Title: Caenorhabditis elegans tcc-1 (Transmembrane and Coiled-Coil protein)

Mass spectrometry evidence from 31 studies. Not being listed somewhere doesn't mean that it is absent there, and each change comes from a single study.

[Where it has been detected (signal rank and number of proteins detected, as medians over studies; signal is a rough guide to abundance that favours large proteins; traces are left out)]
  whole animal; rank 330 of 4700 (4 studies, 300 to 940)
  whole organism; rank 310 of 3800 (7 studies, 130 to 640)
  germline; rank 140 of 720 (1 study)
  larva; rank 380 of 3300 (1 study)
  young adult; rank 530 of 4900 (3 studies, 160 to 530)
  intestine; rank 380 of 2100 (1 study)
  whole body; rank 590 of 4700 (7 studies, 510 to 870)
  gonad; rank 490 of 2500 (1 study)
  dauer larva; rank 610 of 3100 (1 study)
  whole worm; rank 420 of 1400 (1 study)
  adult worm; rank 540 of 2100 (1 study)
  L4 larva; rank 500 of 1700 (1 study)
  embryo; rank 550 of 1900 (1 study)

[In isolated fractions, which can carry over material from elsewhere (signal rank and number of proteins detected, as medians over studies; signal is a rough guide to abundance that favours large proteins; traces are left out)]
  whole animal, polysomes; rank 110 of 2900 (1 study)
  whole-animal lysate, insoluble fraction; rank 380 of 2700 (1 study)
  whole-animal lysate, soluble fraction; rank 900 of 4000 (1 study)

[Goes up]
  day 5 vs day 1 of adulthood, wild type, in whole adult C. elegans worms: 1.7× (n=4)
  day 15 vs day 1 of adulthood, wild type, in whole adult C. elegans worms: 1.7× (n=4)

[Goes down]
  day 6 vs day 0, wild type, in insoluble protein aggregates from Caenorhabditis elegans: 5.3× (n=3)
  added Sip1 vs no added chaperone, in insoluble fraction of lysate from non-synchronized hsp-17 deletion Caenorhabditis elegans heated at 37 °C: 3.3× (n=4)

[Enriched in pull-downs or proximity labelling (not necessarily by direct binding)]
  anti-Lys48-linked polyubiquitin IP vs anti-FLAG control IP, in immunoprecipitates from wild-type Caenorhabditis elegans at day 5 of adulthood: 4.3× (n=3)
  TurboID::PRG-1 pull-down vs TurboID::PIE-1 3'UTR control, in TurboID proximity-labelling pull-downs from adult Caenorhabditis elegans: 4.2× (n=3)
  ENDU-2::EGFP pull-down vs control pull-down, in anti-GFP immunoprecipitates from Caenorhabditis elegans animals: 17× (n=2)

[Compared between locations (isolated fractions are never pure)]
  gonad vs intestine, single-worm tissue, in Caenorhabditis elegans: 1.7× lower (n=6)